== Pre-mRNA-splicing factor SNU114 (SNU114) in Saccharomyces cerevisiae [P36048] ==

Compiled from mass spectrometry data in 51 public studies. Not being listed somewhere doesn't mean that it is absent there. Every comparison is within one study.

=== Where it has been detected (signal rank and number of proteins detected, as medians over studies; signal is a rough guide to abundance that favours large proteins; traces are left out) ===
cultured cells: #1700 of 3700 (44 studies, middle half 1300 to 2200)

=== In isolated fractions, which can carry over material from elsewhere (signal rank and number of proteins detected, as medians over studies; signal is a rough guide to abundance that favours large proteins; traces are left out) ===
cultured cells, nucleus: #680 of 3400 (1 study)
cultured cells, chromatin: #840 of 4300 (2 studies, 780 to 900)

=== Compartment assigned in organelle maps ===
nucleus: yeast cells

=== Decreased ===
nitrogen limitation (C/N 50) vs carbon limitation — Saccharomyces cerevisiae chemostat cultures at dilution rate 0.2 per hour — 1.5x (n=2)

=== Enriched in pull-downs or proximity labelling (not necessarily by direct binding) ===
HA-PUB1 WT pull-down vs background control pull-down — anti-HA pull-downs from Saccharomyces cerevisiae cell lysates — 7.1x (n=5)
Lsm7-TAP pull-down vs total extract — TAP-tag purifications from Saccharomyces cerevisiae cells vs total protein extract of Saccharomyces cerevisiae cells — 82x (n=3)
Prp43-TAP pull-down vs untagged control pull-down — TAP pull-downs from Saccharomyces cerevisiae BY4741 cells grown in YPD — quantified only in Prp43-TAP (n=4)

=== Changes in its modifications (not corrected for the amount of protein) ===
S65 phosphorylation (P36048): nitrogen starvation vs exponential growth, wild type — Saccharomyces cerevisiae wild-type cells grown in synthetic dextrose complete medium — 4.3x lower (n=6)
T88 phosphorylation (P36048): 8 days of starvation vs exponential growth, both untreated — Saccharomyces cerevisiae cells grown in SD medium — 3.8x higher (n=3)
T88 phosphorylation (P36048): heat shock vs exponential growth, both untreated — Saccharomyces cerevisiae cells grown in SD medium — 2.1x higher (n=3)